== Proteome of tibialis anterior muscle from 8-month-old wild-type mice (1 to 230 of 2760) ==

Tibialis anterior, a predominantly fast-twitch hindlimb muscle, was collected from 8-month-old adult wild-type mice. They served as controls for a knock-in line with a gain-of-function mutation in the pore of ORAI1, the calcium channel responsible for store-operated calcium entry in skeletal muscle.

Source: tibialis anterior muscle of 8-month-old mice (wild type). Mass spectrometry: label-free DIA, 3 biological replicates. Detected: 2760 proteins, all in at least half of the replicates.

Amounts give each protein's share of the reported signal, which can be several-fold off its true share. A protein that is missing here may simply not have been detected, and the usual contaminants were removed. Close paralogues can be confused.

1. Acta1, Actin, alpha skeletal muscle | 10%
2. Ckm, Creatine kinase M-type | 8.9%
3. Myh4, Myosin-4 | 4.3%
4. Myh8/Myh4/Myh1, Myosin-8 | 3.7%
5. Myl11, Myosin regulatory light chain 11 | 3.6%
6. Gapdh, Glyceraldehyde-3-phosphate dehydrogenase | 3.3%
7. Myl1, Myosin light chain 1/3, skeletal muscle isoform | 2.2%
8. Tpm1, Tropomyosin alpha-1 chain | 2.1%
9. Atp2a1, Sarcoplasmic/endoplasmic reticulum calcium ATPase 1 | 2%
10. Pvalb, Parvalbumin alpha | 1.9%
11. Aldoa, Fructose-bisphosphate aldolase A | 1.7%
12. Atp2a2/Atp2a1, Sarcoplasmic/endoplasmic reticulum calcium ATPase 2 | 1.4%
13. Casq1, Calsequestrin-1 | 1.4%
14. Tnnt3, Troponin T, fast skeletal muscle | 1.4%
15. Tpm2, Tropomyosin beta chain | 1.3%
16. Ca3, Carbonic anhydrase 3 | 1%
17. Slc25a4, ADP/ATP translocase 1 | 0.97%
18. Pkm, Pyruvate kinase PKM | 0.87%
19. Pygm, Glycogen phosphorylase, muscle form | 0.81%
20. Actn3, Alpha-actinin-3 | 0.76%
21. Ak1, Adenylate kinase isoenzyme 1 | 0.74%
22. Mybpc2, Myosin-binding protein C, fast-type | 0.74%
23. Ldha, L-lactate dehydrogenase A chain | 0.7%
24. Atp5f1a, ATP synthase F(1) complex subunit alpha, mitochondrial | 0.6%
25. Pgam2, Phosphoglycerate mutase 2 | 0.58%
26. Eno3, Beta-enolase | 0.57%
27. Atp5f1b, ATP synthase F(1) complex catalytic subunit beta, mitochondrial | 0.57%
28. Tpi1, Triosephosphate isomerase | 0.52%
29. Hbb-bs, Beta-globin | 0.51%
30. Myh1, Myosin-1 | 0.46%
31. Ckmt2, Creatine kinase S-type, mitochondrial | 0.45%
32. Hba, Hemoglobin subunit alpha | 0.45%
33. Mdh2, Malate dehydrogenase, mitochondrial | 0.43%
34. Alb, Albumin | 0.42%
35. Mtco2, Cytochrome c oxidase subunit 2 | 0.39%
36. Col1a1, Collagen alpha-1(I) chain | 0.33%
37. Neb, Nebulin | 0.32%
38. Ldb3, LIM domain-binding protein 3 | 0.31%
39. Mybpc1, Myosin-binding protein C, slow-type | 0.3%
40. Ttn, Titin | 0.29%
41. Pgk1, Phosphoglycerate kinase 1 | 0.28%
42. Myom2, Myomesin 2 | 0.27%
43. Col1a2, Collagen alpha-2(I) chain | 0.26%
44. Srl, Sarcalumenin | 0.26%
45. Mb, Myoglobin | 0.26%
46. Pfkm, ATP-dependent 6-phosphofructokinase, muscle type | 0.25%
47. H2bc7/H2bc14/H2bc3/…, Histone H2B type 1-F/J/L | 0.25%
48. Cox6b1, Cytochrome c oxidase subunit 6B1 | 0.22%
49. Vdac1, Non-selective voltage-gated ion channel VDAC1 | 0.2%
50. Eef1a1/Eef1a2, Elongation factor 1-alpha 1 | 0.19%
51. Gpd1, Glycerol-3-phosphate dehydrogenase [NAD(+)], cytoplasmic | 0.18%
52. Myoz1, Myozenin-1 | 0.18%
53. Mdh1, Malate dehydrogenase, cytoplasmic | 0.17%
54. Aco2, Aconitate hydratase, mitochondrial | 0.17%
55. Slc25a3, Solute carrier family 25 member 3 | 0.16%
56. Got2, Aspartate aminotransferase, mitochondrial | 0.16%
57. Actn2, Alpha-actinin-2 | 0.16%
58. H4c1, Histone H4 | 0.16%
59. Pdha1, Pyruvate dehydrogenase E1 component subunit alpha, somatic form, mitochondrial | 0.15%
60. Got1, Aspartate aminotransferase, cytoplasmic | 0.15%
61. Tnni2, Troponin I, fast skeletal muscle | 0.15%
62. Gpi, Glucose-6-phosphate isomerase | 0.15%
63. Park7, Parkinson disease protein 7 homolog | 0.15%
64. Atp5mg, ATP synthase F(0) complex subunit g, mitochondrial | 0.14%
65. Eno1, Alpha-enolase | 0.14%
66. Cox4i1, Cytochrome c oxidase subunit 4 isoform 1, mitochondrial | 0.14%
67. Cs, Citrate synthase, mitochondrial | 0.13%
68. Myom1, Myomesin-1 | 0.13%
69. Myot, Myotilin | 0.13%
70. Uqcrc2, Cytochrome b-c1 complex subunit 2, mitochondrial | 0.12%
71. Eef1a2, Elongation factor 1-alpha 2 | 0.12%
72. Pgm1, Phosphoglucomutase-1 | 0.12%
73. Myh2, Myosin-2 | 0.12%
74. Atp5mf, ATP synthase F(0) complex subunit f, mitochondrial | 0.12%
75. Pdlim7, PDZ and LIM domain protein 7 | 0.12%
76. H3-5/H3-3a, Histone H3.3C | 0.11%
77. Cox6c, Cytochrome c oxidase subunit 6C | 0.11%
78. Des, Desmin | 0.11%
79. Uqcrfs1, Cytochrome b-c1 complex subunit Rieske, mitochondrial | 0.11%
80. Pebp1, Phosphatidylethanolamine-binding protein 1 | 0.1%
81. Tuba4a/Tuba8, Tubulin alpha-4A chain | 0.095%
82. Akr1b1, Aldo-keto reductase family 1 member B1 | 0.092%
83. Slc25a12, Electrogenic aspartate/glutamate antiporter SLC25A12, mitochondrial | 0.092%
84. Idh3a, Isocitrate dehydrogenase [NAD] subunit alpha, mitochondrial | 0.09%
85. Atp5po, ATP synthase peripheral stalk subunit OSCP, mitochondrial | 0.09%
86. Flnc, Filamin-C | 0.086%
87. Dlst, Dihydrolipoyllysine-residue succinyltransferase component of 2-oxoglutarate dehydrogenase complex, mitochondrial | 0.085%
88. Cycs, Cytochrome c, somatic | 0.084%
89. Rtn2, Reticulon-2 | 0.084%
90. Atp5pb, ATP synthase peripheral stalk subunit b, mitochondrial | 0.084%
91. Atp5f1c, ATP synthase F(1) complex subunit gamma, mitochondrial | 0.081%
92. Atp5pd, ATP synthase peripheral stalk subunit d, mitochondrial | 0.081%
93. Pdhb, Pyruvate dehydrogenase E1 component subunit beta, mitochondrial | 0.081%
94. Ampd1, AMP deaminase 1 | 0.078%
95. Nme1/Nme2, Nucleoside diphosphate kinase A | 0.077%
96. Fabp3, Fatty acid-binding protein, heart | 0.077%
97. Ryr1, Ryanodine receptor 1 | 0.076%
98. Gys1, Glycogen [starch] synthase, muscle | 0.075%
99. Hhatl, Protein-cysteine N-palmitoyltransferase HHAT-like protein | 0.074%
100. Dlat, Dihydrolipoyllysine-residue acetyltransferase component of pyruvate dehydrogenase complex, mitochondrial | 0.074%
101. Rps27a, Ubiquitin-ribosomal protein eS31 fusion protein | 0.073%
102. Idh3b, Isocitrate dehydrogenase | 0.072%
103. Cyc1, Cytochrome c1, heme protein, mitochondrial | 0.072%
104. Etfb, Electron transfer flavoprotein subunit beta | 0.071%
105. Ndufa13, NADH dehydrogenase [ubiquinone] 1 alpha subcomplex subunit 13 | 0.069%
106. Uqcrc1, Cytochrome b-c1 complex subunit 1, mitochondrial | 0.068%
107. Sdhb, Succinate dehydrogenase [ubiquinone] iron-sulfur subunit, mitochondrial | 0.068%
108. Hsp90ab1, Heat shock protein HSP 90-beta | 0.068%
109. Pdlim5, PDZ and LIM domain protein 5 | 0.067%
110. Fh, Fumarate hydratase, mitochondrial | 0.067%
111. Acadl, Long-chain specific acyl-CoA dehydrogenase, mitochondrial | 0.067%
112. Nipsnap2, Protein NipSnap homolog 2 | 0.067%
113. Smyd1, Histone-lysine N-methyltransferase Smyd1 | 0.066%
114. Ywhae, 14-3-3 protein epsilon | 0.066%
115. Etfa, Electron transfer flavoprotein subunit alpha, mitochondrial | 0.065%
116. Hspa8, Heat shock cognate 71 kDa protein | 0.065%
117. Fhl1, Four and a half LIM domains protein 1 | 0.064%
118. Ndufa4, Cytochrome c oxidase subunit NDUFA4 | 0.064%
119. Apobec2, C->U-editing enzyme APOBEC-2 | 0.064%
120. Agl, 4-alpha-glucanotransferase | 0.063%
121. Vdac3, Non-selective voltage-gated ion channel VDAC3 | 0.062%
122. Cryab, Alpha-crystallin B chain | 0.061%
123. Tnnc2, Troponin C, skeletal muscle | 0.061%
124. Ndufs1, NADH-ubiquinone oxidoreductase 75 kDa subunit, mitochondrial | 0.06%
125. Hspa2/Hspa8, Heat shock-related 70 kDa protein 2 | 0.059%
126. Myl3, Myosin light chain 3 | 0.059%
127. Slc25a11, Mitochondrial 2-oxoglutarate/malate carrier protein | 0.058%
128. H2ax, Histone H2AX | 0.057%
129. Ndrg2, Protein NDRG2 | 0.057%
130. Gyg1, Glycogenin-1 | 0.057%
131. Klhl41, Kelch-like protein 41 | 0.056%
132. Adss1, Adenylosuccinate synthetase isozyme 1 | 0.056%
133. Cpt1b, Carnitine O-palmitoyltransferase 1, muscle isoform | 0.055%
134. Ndufs3, NADH dehydrogenase [ubiquinone] iron-sulfur protein 3, mitochondrial | 0.055%
135. Myoz3, Myozenin-3 | 0.054%
136. Aldoc/Aldoa, Fructose-bisphosphate aldolase C | 0.054%
137. Prdx1, Peroxiredoxin-1 | 0.053%
138. Sod1, Superoxide dismutase [Cu-Zn] | 0.053%
139. Atp1a2, Sodium/potassium-transporting ATPase subunit alpha-2 | 0.053%
140. Hadhb, Trifunctional enzyme subunit beta, mitochondrial | 0.053%
141. Ndufb10, NADH dehydrogenase [ubiquinone] 1 beta subcomplex subunit 10 | 0.053%
142. Ogdh, 2-oxoglutarate dehydrogenase complex component E1 | 0.052%
143. Suclg1, Succinate--CoA ligase [ADP/GDP-forming] subunit alpha, mitochondrial | 0.051%
144. Vdac2, Non-selective voltage-gated ion channel VDAC2 | 0.051%
145. Immt, MICOS complex subunit Mic60 | 0.05%
146. Dsp, Desmoplakin | 0.05%
147. Ndufv2, NADH dehydrogenase [ubiquinone] flavoprotein 2, mitochondrial | 0.049%
148. Fmod, Fibromodulin | 0.049%
149. Capza2, F-actin-capping protein subunit alpha-2 | 0.048%
150. Ndufa10, NADH dehydrogenase [ubiquinone] 1 alpha subcomplex subunit 10, mitochondrial | 0.048%
151. Pdlim3, PDZ and LIM domain protein 3 | 0.048%
152. Ndufs8, NADH dehydrogenase [ubiquinone] iron-sulfur protein 8, mitochondrial | 0.047%
153. Idh3g, Isocitrate dehydrogenase [NAD] subunit gamma 1, mitochondrial | 0.047%
154. Sucla2, Succinate--CoA ligase [ADP-forming] subunit beta, mitochondrial | 0.047%
155. Uqcr10, Cytochrome b-c1 complex subunit 9 | 0.047%
156. Prph/Vim/Des/…, Peripherin | 0.046%
157. Gstp1, Glutathione S-transferase P 1 | 0.045%
158. Nme2, Nucleoside diphosphate kinase B | 0.044%
159. Uqcrq, Cytochrome b-c1 complex subunit 8 | 0.044%
160. Dcn, Decorin | 0.044%
161. Atp5f1e, ATP synthase F(1) complex subunit epsilon, mitochondrial | 0.043%
162. Ndufb6, NADH dehydrogenase [ubiquinone] 1 beta subcomplex subunit 6 | 0.043%
163. Cacna2d1, Voltage-dependent calcium channel subunit alpha-2/delta-1 | 0.043%
164. Gstm1, Glutathione S-transferase Mu 1 | 0.043%
165. Myh13, Myosin, heavy polypeptide 13, skeletal muscle | 0.043%
166. Dld, Dihydrolipoyl dehydrogenase, mitochondrial | 0.043%
167. Eno2, Gamma-enolase | 0.042%
168. Tf, Serotransferrin | 0.041%
169. Tcap, Telethonin | 0.041%
170. Tmem38a, Trimeric intracellular cation channel type A | 0.04%
171. Ugp2, UTP--glucose-1-phosphate uridylyltransferase | 0.04%
172. Arhgdia, Rho GDP-dissociation inhibitor 1 | 0.039%
173. Ndufs2, NADH dehydrogenase [ubiquinone] iron-sulfur protein 2, mitochondrial | 0.039%
174. Cox5a, Cytochrome c oxidase subunit 5A, mitochondrial | 0.039%
175. Hadha, Trifunctional enzyme subunit alpha, mitochondrial | 0.039%
176. Macrod1, ADP-ribose glycohydrolase MACROD1 | 0.039%
177. Ndufa9, NADH dehydrogenase [ubiquinone] 1 alpha subcomplex subunit 9, mitochondrial | 0.039%
178. Ndufa7, NADH dehydrogenase [ubiquinone] 1 alpha subcomplex subunit 7 | 0.038%
179. Anxa6, Annexin A6 | 0.038%
180. Eci1, Enoyl-CoA delta isomerase 1, mitochondrial | 0.038%
181. Eef2, Elongation factor 2 | 0.038%
182. Ndufs5, NADH dehydrogenase [ubiquinone] iron-sulfur protein 5 | 0.038%
183. Sod2, Superoxide dismutase [Mn], mitochondrial | 0.038%
184. Hspa9, Stress-70 protein, mitochondrial | 0.037%
185. Acaa2, 3-ketoacyl-CoA thiolase, mitochondrial | 0.037%
186. Synpo2, Synaptopodin-2 | 0.037%
187. Acadvl, Very long-chain specific acyl-CoA dehydrogenase, mitochondrial | 0.037%
188. Actb/Actg1, Actin, cytoplasmic 1 | 0.037%
189. Prdx5, Peroxiredoxin-5, mitochondrial | 0.037%
190. Vcp, Transitional endoplasmic reticulum ATPase | 0.037%
191. Atp5mk, ATP synthase F(0) complex subunit k, mitochondrial | 0.037%
192. Capzb, F-actin-capping protein subunit beta | 0.036%
193. Plec, Plectin | 0.036%
194. Ndufb5, NADH dehydrogenase [ubiquinone] 1 beta subcomplex subunit 5, mitochondrial | 0.036%
195. Bin1, Myc box-dependent-interacting protein 1 | 0.035%
196. Gpd2, Glycerol-3-phosphate dehydrogenase, mitochondrial | 0.035%
197. Atp5f1d, ATP synthase F(1) complex subunit delta, mitochondrial | 0.035%
198. Txn, Thioredoxin | 0.034%
199. Acat1, Acetyl-CoA acetyltransferase, mitochondrial | 0.034%
200. Ndufa12, NADH dehydrogenase [ubiquinone] 1 alpha subcomplex subunit 12 | 0.034%
201. Cfl2, Cofilin-2 | 0.033%
202. Mgst3, Glutathione S-transferase 3, mitochondrial | 0.033%
203. Vim, Vimentin | 0.033%
204. Mybph, Myosin-binding protein H | 0.033%
205. Ndufb4, NADH dehydrogenase [ubiquinone] 1 beta subcomplex subunit 4 | 0.033%
206. Ndufa11, NADH dehydrogenase [ubiquinone] 1 alpha subcomplex subunit 11 | 0.033%
207. Padi2, Protein-arginine deiminase type-2 | 0.033%
208. Lum, Lumican | 0.033%
209. Obscn, Obscurin | 0.032%
210. Ldhb, L-lactate dehydrogenase B chain | 0.032%
211. Sypl2, Synaptophysin-like protein 2 | 0.032%
212. Ywhag, 14-3-3 protein gamma | 0.031%
213. Ube2n, Ubiquitin-conjugating enzyme E2 N | 0.031%
214. Trim72, Tripartite motif-containing protein 72 | 0.031%
215. Trdn, Triadin | 0.031%
216. Lgals1, Galectin-1 | 0.031%
217. Fabp4, Fatty acid-binding protein, adipocyte | 0.03%
218. Idh2, Isocitrate dehydrogenase [NADP], mitochondrial | 0.03%
219. Actg2, Actin, gamma-enteric smooth muscle | 0.03%
220. Ndufs7, NADH dehydrogenase [ubiquinone] iron-sulfur protein 7, mitochondrial | 0.03%
221. Hspd1, 60 kDa heat shock protein, mitochondrial | 0.029%
222. Prdx3, Thioredoxin-dependent peroxide reductase, mitochondrial | 0.029%
223. Tufm, Elongation factor Tu, mitochondrial | 0.029%
224. Atp5mj, ATP synthase F(0) complex subunit j, mitochondrial | 0.029%
225. Hadh, Hydroxyacyl-coenzyme A dehydrogenase, mitochondrial | 0.029%
226. Prdx2, Peroxiredoxin-2 | 0.029%
227. Tmod4, Tropomodulin-4 | 0.029%
228. Uqcrb, Cytochrome b-c1 complex subunit 7 | 0.029%
229. Hspb1, Heat shock protein beta-1 | 0.028%
230. Camk2a, Calcium/calmodulin-dependent protein kinase type II subunit alpha | 0.028%

Contractile proteins, creatine kinase and glycolytic enzymes lead the list, and fast-fibre markers such as Myh4, parvalbumin and alpha-actinin-3 rank high, consistent with a fast glycolytic muscle. Several myosin heavy chain isoforms share peptides, so their individual assignments are uncertain. Haemoglobin and albumin come from blood retained in the tissue.